Sus scrofa RPL10A (Large ribosomal subunit protein uL1)

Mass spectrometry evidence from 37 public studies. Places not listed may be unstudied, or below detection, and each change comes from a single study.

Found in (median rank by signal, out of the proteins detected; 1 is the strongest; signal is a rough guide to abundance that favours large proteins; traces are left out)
• pancreatic ductal organoids [no. 160 of 8300 (1 study)]
• IPEC-J2 cells (Sus scrofa with Salmonella enterica) [no. 88 of 2100 (1 study)]
• pancreas [no. 190 of 6500 (2 studies, 130 to 250)]
• IPEC-J2 cells [no. 110 of 2000 (1 study)]
• proximal colon [no. 290 of 3500 (1 study)]
• cecum [no. 320 of 3500 (1 study)]
• duodenum [no. 320 of 3500 (1 study)]
• jejunum (Sus scrofa domesticus with Porcine epidemic diarrhea virus) [no. 200 of 1300 (1 study)]
• distal colon [no. 320 of 3200 (1 study)]
• liver [no. 370 of 3700 (2 studies, 280 to 460)]
• jejunum [no. 250 of 1300 (1 study)]
• stomach pylorus [no. 400 of 3000 (1 study)]
• longissimus dorsi muscle [no. 530 of 5100 (1 study)]
• left ventricle [no. 540 of 5000 (1 study)]
• left atrium [no. 580 of 5200 (1 study)]
• pituitary gland [no. 660 of 6400 (1 study)]
• right atrium [no. 610 of 5200 (1 study)]
• small intestine submucosa [no. 310 of 1300 (1 study)]
• right ventricle [no. 610 of 5000 (1 study)]
• airway leukocytes [no. 430 of 2400 (1 study)]
• lung [no. 600 of 4600 (1 study)]
• peripheral blood mononuclear cells [no. 470 of 2800 (1 study)]
• ileum [no. 510 of 3300 (1 study)]
• jejunum [no. 540 of 3500 (1 study)]
• breast [no. 450 of 2200 (1 study)]
• anterior pituitary cells [no. 880 of 6400 (1 study)]
• kidney [no. 660 of 3300 (1 study)]
• lung [no. 770 of 4200 (2 studies, 330 to 1200)]
• retina [no. 340 of 650 (1 study)]
• articular cartilage [no. 310 of 520 (1 study)]
• fermented sausage (Sus scrofa with Lactococcus lactis) [no. 600 of 1900 (1 study)]
• lung upper lobe [no. 760 of 2900 (1 study)]
• stomach fundus [no. 750 of 2400 (1 study)]
• lung lower lobe [no. 890 of 3200 (1 study)]
• caudate nucleus [no. 1200 of 5100 (1 study)]
• granulosa cells [no. 1000 of 3700 (2 studies, 500 to 1600)]
• cerebral cortex [no. 1200 of 4600 (1 study)]
• heart left ventricle [no. 890 of 2400 (2 studies, 840 to 940)]
• vocal fold [no. 740 of 1600 (1 study)]
• glomerulus [no. 790 of 1400 (1 study)]
• endometrium [no. 1500 of 5100 (1 study)]
• heart [no. 1100 of 2400 (1 study)]
• artery [no. 1100 of 2100 (1 study)]
• skeletal muscle [no. 1400 of 3000 (1 study)]

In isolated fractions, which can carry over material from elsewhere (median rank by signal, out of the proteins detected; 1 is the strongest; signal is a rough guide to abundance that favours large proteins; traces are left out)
• liver, microsomes [no. 74 of 1000 (2 studies, 67 to 82)]
• liver, microsomes [no. 120 of 1600 (1 study)]
• small intestine, extracellular matrix [no. 120 of 700 (1 study)]
• stomach, extracellular matrix [no. 140 of 560 (1 study)]
• stomach, decellularized extracellular matrix [no. 190 of 660 (1 study)]
• gastric parietal cells, stimulation-associated vesicles [no. 550 of 2400 (1 study)]
• gastric parietal cells, tubulovesicles [no. 620 of 2400 (1 study)]

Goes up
• liver microsomes of Göttingen minipigs | postnatal day 3 vs adult | 1.6x (n=4)
• liver microsomes of Göttingen minipigs | postnatal day 1 vs adult | 1.6x (n=4)
• liver microsomes of Göttingen minipigs | gestational day 108 vs adult | 1.7x (n=4)